## Trac (T-cell receptor alpha chain constant) in Mus musculus

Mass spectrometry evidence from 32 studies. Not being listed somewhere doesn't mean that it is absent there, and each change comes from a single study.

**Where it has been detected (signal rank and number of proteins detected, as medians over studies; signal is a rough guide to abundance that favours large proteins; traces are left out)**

  CD4+ T cells [rank 2500 of 6600 (8 studies, middle half 2100 to 3300)]
  thymus [rank 3000 of 7900 (2 studies, 2300 to 3700)]
  cytotoxic T cells [rank 2900 of 6800 (3 studies, 2600 to 3400)]
  naive CD8+ T cells [rank 2900 of 4700 (2 studies, 2300 to 3500)]
  CD8+ T cells [rank 3700 of 6700 (9 studies, middle half 1700 to 4000)]
  Th2 cells [rank 4600 of 7100 (1 study)]

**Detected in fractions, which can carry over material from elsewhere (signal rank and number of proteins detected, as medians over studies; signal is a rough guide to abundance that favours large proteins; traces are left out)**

  cytotoxic T cells, extracellular vesicles [rank 120 of 1500 (1 study)]
  induced regulatory T cells, cell surface [rank 160 of 2400 (1 study)]
  T-cell blasts, T-cell immunological synaptosomes [rank 260 of 3300 (1 study)]
  T cells, extracellular vesicles [rank 130 of 620 (1 study)]
  T-cell blasts, exosomes [rank 710 of 3100 (1 study)]

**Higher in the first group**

  Myc knockout vs control — splenic follicular B cells from mice, sorted and activated in culture with anti-IgM and IL-4 for 24 h — 2.3-fold (n=3)
  4 weeks vs 1 week of age — spleen of C57BL/6J mice — quantified only in 4 weeks (n=10)
  8 weeks vs 4 weeks of age — spleen of C57BL/6J mice — 1.7-fold (n=10)

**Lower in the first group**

  CD3/CD28 activation for 48 h vs non-stimulated, empty vector — primary CD4+ T cells from mice transduced with an empty vector — 1.9-fold (n=4)
  cold (5 °C) vs thermoneutral (30 °C), 3 weeks — subcutaneous white adipose tissue of male C57BL/6J mice — quantified only in sWAT thermoneutral (n=5)

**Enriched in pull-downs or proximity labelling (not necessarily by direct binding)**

  CD3ζ-OST pull-down vs untagged control, unstimulated — Strep-Tactin pull-downs from short-term expanded OT-I CD8+ T cells of mice — 190-fold (n=3)
  CD3ζ-OST pull-down vs untagged control, both stimulated with N4 for 30 s — Strep-Tactin pull-downs from short-term expanded OT-I CD8+ T cells of mice — 300-fold (n=3)
  CD3ζ-OST pull-down vs untagged control, both stimulated with N4 for 300 s — Strep-Tactin pull-downs from short-term expanded OT-I CD8+ T cells of mice — 490-fold (n=3)
  CD3ζ-OST pull-down vs untagged control, both stimulated with T4 for 30 s — Strep-Tactin pull-downs from short-term expanded OT-I CD8+ T cells of mice — 500-fold (n=3); this study has 3 more such comparisons
  lock-HRP conjugate vs unlinked lock and HRP mixture, on pMHC N4 probes — streptavidin pull-downs of biotin-tagged proteins from OT-1 CD8+ T cells on DNA tension probe surfaces presenting pMHC N4 — 4.2-fold (n=3)

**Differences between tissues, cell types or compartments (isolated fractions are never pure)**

  TIS vs parental cell lysate — Mus musculus T-cell blasts — 100-fold higher (n=3)
  exosomes vs parental cell lysate — Mus musculus T-cell blasts — 64-fold higher (n=3)